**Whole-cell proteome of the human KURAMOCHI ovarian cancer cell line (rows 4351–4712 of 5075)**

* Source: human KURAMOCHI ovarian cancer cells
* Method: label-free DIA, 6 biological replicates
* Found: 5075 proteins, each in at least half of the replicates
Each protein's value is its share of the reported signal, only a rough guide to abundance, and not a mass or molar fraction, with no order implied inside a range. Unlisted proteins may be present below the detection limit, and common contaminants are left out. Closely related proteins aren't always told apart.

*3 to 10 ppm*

* AATF
* ABL2
* ABT1
* ACOT11
* ADAM9
* ADARB1
* AGA
* AGPAT5
* AKAP8
* ALG1
* ALKBH2
* AMOTL2
* ANAPC10
* ANK2
* ANK3
* ANKLE2
* ANKMY2
* AP3S2
* AP4M1
* APOBEC3C
* ARB2A
* ARHGAP10
* ARHGAP12
* ARID1B
* ARMC6
* ASCC1
* ATAD2
* ATAT1
* ATF2
* ATG13
* ATM
* ATP6V0A2
* AXL
* BCAP29
* BCAR3
* BCL9L
* BCR
* BOD1L1
* BRD8
* BRI3BP
* C1GALT1
* C1orf122
* C5orf24
* CAMSAP2
* CARNMT1
* CASTOR2
* CBLL1
* CBX2
* CCDC14
* CCDC97
* CD99
* CD99L2
* CDCA5
* CDK18
* CDS2
* CENPF
* CEP131
* CEP41
* CEP44
* CETN2
* CHMP4C
* CHTF18
* CIAO2A
* CKMT1A
* CLEC3B
* CMTM6
* COG1
* COL6A1
* COL9A2
* COMMD7
* COMMD9
* CRBN
* CRY1
* CSPG4
* CSTF2T
* CTDSPL2
* CTSL
* CTU2
* CYHR1
* CYP2S1
* DDX10
* DDX28
* DDX49
* DENND4C
* DHRS2
* DIAPH3
* DLGAP5
* DNAJC21
* DNAJC6
* DNM1
* DPH2
* DSC2
* DYNLT3
* DYRK1B
* ECD
* EHMT1
* ELOA
* ELOVL5
* EML1
* ENDOG
* EPB41
* EPHB2
* ERCC2
* ERCC6L
* ERF
* ERLEC1
* EXOSC1
* EXOSC5
* FAM120B
* FASTKD5
* FBXW11
* FBXW9
* FCHO2
* FECH
* FHIP2A
* FHIT
* FNBP4
* FRA10AC1
* FSD1
* FTH1
* FYCO1
* FZD6
* GAN
* GATAD2A
* GCC2
* GFM2
* GGA3
* GGACT
* GID8
* GINS3
* GINS4
* GIT2
* GNB4
* GNPAT
* GRAMD2B
* GRIPAP1
* GRK2
* GTF2E1
* GTF2H4
* GTPBP10
* GUF1
* GXYLT1
* H1-1
* HAUS4
* HAUS5
* HDAC6
* HEATR3
* HEATR5B
* HMBS
* HMCES
* HPF1
* HSD17B7
* HTRA1
* IFIT5
* IFRD1
* IFT27
* IKBKB
* IMUP
* INPP5F
* INTS14
* INTS4
* INTS6
* INTS7
* IPO11
* IREB2
* ISOC1
* ITGA5
* KATNAL1
* KCNAB2
* KGD4
* KIF14
* KIF20A
* KIF22
* KIFAP3
* KIFC1
* KIN
* LARP4
* LIMD1
* LLPH
* LRP10
* LTN1
* LTV1
* LUC7L
* MAEA
* MAK16
* MALSU1
* MAN1A2
* MAP1A
* MAP2K3
* MAP3K7
* MAP4K3
* MAPK9
* MBLAC2
* MED1
* MED21
* MICAL2
* MIOS
* MMTAG2
* MT-ND4
* MT-ND5
* MTCL1
* MTG2
* MTHFR
* MTHFS
* MTRR
* MTSS2
* MTX3
* MVK
* NADK
* NADSYN1
* NAXD
* NCOA2
* NCOR2
* NDUFB6
* NDUFS6
* NEDD1
* NF2
* NID2
* NOC4L
* NR2C2AP
* NRCAM
* OARD1
* OAS3
* OMA1
* OXSM
* PARP2
* PATL1
* PCDH1
* PDE4DIP
* PEAK1
* PFKFB3
* PHF14
* PIK3CB
* PIK3R2
* PIP4K2B
* PLEKHA1
* PLK1
* POGLUT3
* PPIL2
* PPP1R11
* PRIM2
* PRKAR1B
* PRPSAP1
* PRRC2B
* PTPN13
* PUM2
* RAB11FIP1
* RALBP1
* RANBP10
* RASA2
* RASAL2
* RBCK1
* RBM6
* RFT1
* RFTN1
* RFX5
* RGL2
* RIMOC1
* RMND1
* RNASEH2B
* RNF14
* RNF220
* RNF7
* RPAP1
* RPIA
* RPP40
* RPS6KB2
* RPUSD2
* RRP8
* RSRC2
* RWDD1
* RYBP
* SAMD4A
* SAP30
* SDAD1
* SDHAF2
* SERINC1
* SESN2
* SH3BGRL2
* SLC12A9
* SLC1A3
* SLC26A2
* SLC29A1
* SLC35E1
* SLC38A1
* SLC4A1AP
* SLIT2
* SLMAP
* SMG1
* SMG8
* SORL1
* SOX17
* SPDL1
* SPECC1
* SPOUT1
* SSBP3
* STAG1
* STIM1
* STK10
* STK39
* SUGP1
* SUN2
* SYAP1
* SYNJ2
* TAB2
* TAF4
* TAF5L
* TARBP2
* TBC1D10A
* TBC1D10B
* TBC1D24
* TBPL1
* TDRD3
* TGS1
* TIMM17B
* TIMMDC1
* TLE3
* TMED3
* TMEM120A
* TMEM201
* TMEM41A
* TMTC3
* TONSL
* TPRN
* TRAFD1
* TRAPPC5
* TRAPPC6B
* TRIM11
* TRIM29
* TRMT1L
* TTK
* TWNK
* TXN2
* TXNL4A
* UBAP2
* UBE2A
* UHRF1
* USP46
* UTP11
* UTP25
* VANGL1
* VIPAS39
* VPS13A
* VPS37B
* VRK2
* WAC
* WASF1
* WASHC1/WASH6P
* WDR13
* WDR45B
* WDR46
* ZCCHC3
* ZDHHC13
* ZFP36L2
* ZFYVE16
* ZGPAT
* ZHX1
* ZMYM3
* ZNF346
* ZNF593
* ZNG1B/ZNG1A
* ZZEF1